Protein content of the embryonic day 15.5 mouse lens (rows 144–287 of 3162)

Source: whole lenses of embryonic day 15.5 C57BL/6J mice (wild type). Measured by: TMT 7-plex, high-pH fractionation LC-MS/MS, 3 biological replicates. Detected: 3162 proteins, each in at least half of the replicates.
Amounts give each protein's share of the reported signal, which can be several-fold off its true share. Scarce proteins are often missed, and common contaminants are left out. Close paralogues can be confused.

Tcp1 (T-complex protein 1 subunit alpha): 840 ppm; Rpl8 (Large ribosomal subunit protein uL2): 840 ppm; Rplp2 (Large ribosomal subunit protein P2): 820 ppm; Aldoc/Aldoa (Fructose-bisphosphate aldolase C): 820 ppm; Hmgn2 (Non-histone chromosomal protein HMG-17): 810 ppm; Pa2g4/Cetn3 (Proliferation-associated protein 2G4): 810 ppm; Rpl28 (Large ribosomal subunit protein eL28): 790 ppm; Caprin2 (Caprin-2): 780 ppm.
Tdrd7 (Tudor domain-containing protein 7): 770 ppm; Rps4x (Small ribosomal subunit protein eS4): 770 ppm; Npl (N-acetylneuraminate lyase): 760 ppm; Eif3a (Eukaryotic translation initiation factor 3 subunit A): 760 ppm; Rps18 (Small ribosomal subunit protein uS13): 760 ppm; Fkbp3 (Peptidyl-prolyl cis-trans isomerase FKBP3): 750 ppm; Dstn/Cfl2/Cfl1 (Destrin): 750 ppm; Rpl10a (Large ribosomal subunit protein uL1): 750 ppm.
St13 (Hsc70-interacting protein): 740 ppm; Tpm2/Tpm3/Tpm1 (Tropomyosin beta chain): 740 ppm; Rps27a (Ubiquitin-ribosomal protein eS31 fusion protein): 740 ppm; Rps21 (Small ribosomal subunit protein eS21): 740 ppm; Rps9 (Small ribosomal subunit protein uS4): 740 ppm; Dpysl2 (Dihydropyrimidinase-related protein 2): 730 ppm; Rpl7a (Large ribosomal subunit protein eL8): 720 ppm; Rpl21 (Large ribosomal subunit protein eL21): 710 ppm.
Park7 (Parkinson disease protein 7 homolog): 700 ppm; Rps25 (Small ribosomal subunit protein eS25): 690 ppm; Ywhag/Ywhab (14-3-3 protein gamma): 690 ppm; Gpi (Glucose-6-phosphate isomerase): 680 ppm; Fabp5 (Fatty acid-binding protein 5): 670 ppm; Mdh1 (Malate dehydrogenase, cytoplasmic): 670 ppm; Cfl1 (Cofilin-1): 670 ppm; Rpl13a (Large ribosomal subunit protein uL13): 660 ppm.
Ckb (Creatine kinase B-type): 660 ppm; Hspa9 (Stress-70 protein, mitochondrial): 640 ppm; Serpinh1 (Serpin H1): 630 ppm; Anp32b/Anp32a (Acidic leucine-rich nuclear phosphoprotein 32 family member B): 630 ppm; Rpl23a (Large ribosomal subunit protein uL23): 630 ppm; Ywhaq (14-3-3 protein theta): 630 ppm; Fkbp4 (Peptidyl-prolyl cis-trans isomerase FKBP4): 630 ppm; Phgdh (D-3-phosphoglycerate dehydrogenase): 630 ppm.
Basp1 (Brain acid soluble protein 1): 620 ppm; Epb41l2 (Band 4.1-like protein 2): 620 ppm; Slc3a2 (Amino acid transporter heavy chain SLC3A2): 610 ppm; Tubb5 (Tubulin beta-5 chain): 610 ppm; Cand1 (Cullin-associated NEDD8-dissociated protein 1): 610 ppm; Tubal3/Tuba1a/Tuba4a (Tubulin alpha chain-like 3): 610 ppm; Cdv3 (Protein CDV3): 610 ppm; Hmgb2 (High mobility group protein B2): 600 ppm.
Rps12 (Small ribosomal subunit protein eS12): 590 ppm; Idh2 (Isocitrate dehydrogenase [NADP], mitochondrial): 590 ppm; Rps6 (Small ribosomal subunit protein eS6): 590 ppm; Rpl26 (Large ribosomal subunit protein uL24): 590 ppm; Hnrnpa1 (Heterogeneous nuclear ribonucleoprotein A1): 580 ppm; Flna (Filamin-A): 580 ppm; Ass1 (Argininosuccinate synthase): 580 ppm; Got2 (Aspartate aminotransferase, mitochondrial): 570 ppm.
Pebp1 (Phosphatidylethanolamine-binding protein 1): 570 ppm; Eif3c (Eukaryotic translation initiation factor 3 subunit C): 560 ppm; Gstm1 (Glutathione S-transferase Mu 1): 560 ppm; Rps16 (Small ribosomal subunit protein uS9): 560 ppm; H1-1 (Histone H1.1): 550 ppm; Taldo1 (Transaldolase): 550 ppm; Paics (Bifunctional phosphoribosylaminoimidazole carboxylase/phosphoribosylaminoimidazole succinocarboxamide synthetase): 550 ppm; Hnrnpm (Heterogeneous nuclear ribonucleoprotein M): 540 ppm.
Rps20 (Small ribosomal subunit protein uS10): 540 ppm; Dbnl (Drebrin-like protein): 530 ppm; Ppp2r1a (Serine/threonine-protein phosphatase 2A 65 kDa regulatory subunit A alpha isoform): 530 ppm; Naca (Nascent polypeptide-associated complex subunit alpha, muscle-specific form): 530 ppm; Rpl15 (Large ribosomal subunit protein eL15): 520 ppm; Sod1 (Superoxide dismutase [Cu-Zn]): 520 ppm; Rcn1 (Reticulocalbin-1): 520 ppm; Rpl35a (Large ribosomal subunit protein eL33): 510 ppm.
Rpl29 (Large ribosomal subunit protein eL29): 510 ppm; Tf (Serotransferrin): 500 ppm; Rps5 (Small ribosomal subunit protein uS7): 500 ppm; Set (Protein SET): 500 ppm; Ctnna1 (Catenin alpha-1): 500 ppm; Arhgdia (Rho GDP-dissociation inhibitor 1): 490 ppm; Adh5 (Alcohol dehydrogenase class-3): 490 ppm; Nedd4 (E3 ubiquitin-protein ligase NEDD4): 480 ppm.
Nme1 (Nucleoside diphosphate kinase A): 480 ppm; Anxa6 (Annexin A6): 480 ppm; Rpl37 (Large ribosomal subunit protein eL37): 480 ppm; Rps7 (Small ribosomal subunit protein eS7): 470 ppm; Rps24 (Small ribosomal subunit protein eS24): 470 ppm; Pgam2 (Phosphoglycerate mutase 2): 470 ppm; Nudc/Camk2g/Camk2d/… (Nuclear migration protein nudC): 470 ppm; Rab1a/Rab1b (Ras-related protein Rab-1A): 470 ppm.
Eprs1 (Bifunctional glutamate/proline--tRNA ligase): 460 ppm; Rps15a (Small ribosomal subunit protein uS8): 460 ppm; Rpl27 (Large ribosomal subunit protein eL27): 460 ppm; Eif2s1 (Eukaryotic translation initiation factor 2 subunit 1): 460 ppm; Rpl10 (Large ribosomal subunit protein uL16): 460 ppm; Anxa1 (Annexin A1): 460 ppm; Wdr1 (WD repeat-containing protein 1): 460 ppm; Bzw1 (eIF5-mimic protein 2): 450 ppm.
Cap1/Cap2 (Adenylyl cyclase-associated protein 1): 450 ppm; Ahcy (Adenosylhomocysteinase): 450 ppm; Rpl18a (Large ribosomal subunit protein eL20): 450 ppm; Hnrnpa3 (Heterogeneous nuclear ribonucleoprotein A3): 450 ppm; Psmd2 (26S proteasome non-ATPase regulatory subunit 2): 440 ppm; Ddb1 (DNA damage-binding protein 1): 440 ppm; Rpl19/Rpl35 (Large ribosomal subunit protein eL19): 440 ppm; Psmd1 (26S proteasome non-ATPase regulatory subunit 1): 440 ppm.
Trim28 (Transcription intermediary factor 1-beta): 440 ppm; Carhsp1 (Calcium-regulated heat stable protein 1): 440 ppm; Tubb4a/Tubb3/Tubb5/… (Tubulin beta-4A chain): 440 ppm; Actn4/Actn1 (Alpha-actinin-4): 440 ppm; Rps11 (Small ribosomal subunit protein uS17): 430 ppm; Rrbp1 (Ribosome-binding protein 1): 430 ppm; Atxn10 (Ataxin-10): 420 ppm; Rpl17/Tln2 (Large ribosomal subunit protein uL22): 420 ppm.
Flnb/Flna/Flnc (Filamin-B): 420 ppm; Aldh7a1 (Alpha-aminoadipic semialdehyde dehydrogenase): 420 ppm; Snd1 (Staphylococcal nuclease domain-containing protein 1): 420 ppm; Ckap5 (Cytoskeleton-associated protein 5): 420 ppm; Rps8 (Small ribosomal subunit protein eS8): 420 ppm; Sptb (Spectrin beta chain, erythrocytic): 420 ppm; Hnrnpd (Heterogeneous nuclear ribonucleoprotein D0): 410 ppm; Aco2 (Aconitate hydratase, mitochondrial): 410 ppm.
Tln1 (Talin-1): 410 ppm; Ide (Insulin-degrading enzyme): 400 ppm; Nasp (Nuclear autoantigenic sperm protein): 400 ppm; Ppa1 (Inorganic pyrophosphatase): 400 ppm; Hnrnpab (Heterogeneous nuclear ribonucleoprotein A/B): 400 ppm; Glo1 (Lactoylglutathione lyase): 400 ppm; Eif2s3x/Eif2s3y (Eukaryotic translation initiation factor 2 subunit 3, X-linked): 400 ppm; H2ac8/Hist1h2af/H2ac15 (Histone H2A type 1-E): 400 ppm.
Cttn (Src substrate cortactin): 390 ppm; Rpl34 (Large ribosomal subunit protein eL34): 390 ppm; Naa15 (N-alpha-acetyltransferase 15, NatA auxiliary subunit): 390 ppm; Rpl24 (Large ribosomal subunit protein eL24): 390 ppm; Ctnnb1 (Catenin beta-1): 390 ppm; Mif (Macrophage migration inhibitory factor): 390 ppm; Pgm1 (Phosphoglucomutase-1): 390 ppm; Tbca (Tubulin-specific chaperone A): 380 ppm.
Aprt (Adenine phosphoribosyltransferase): 380 ppm; Prkcsh (Glucosidase 2 subunit beta): 380 ppm; Igf2r (Cation-independent mannose-6-phosphate receptor): 380 ppm; Nsfl1c (NSFL1 cofactor p47): 380 ppm; Tma7/Rpl38/Exog/… (Translation machinery-associated protein 7): 370 ppm; Rab10/Rab1a/Rab3a/… (Ras-related protein Rab-10): 370 ppm; Rab11b (Ras-related protein Rab-11B): 370 ppm; Rpl23 (Large ribosomal subunit protein uL14): 370 ppm.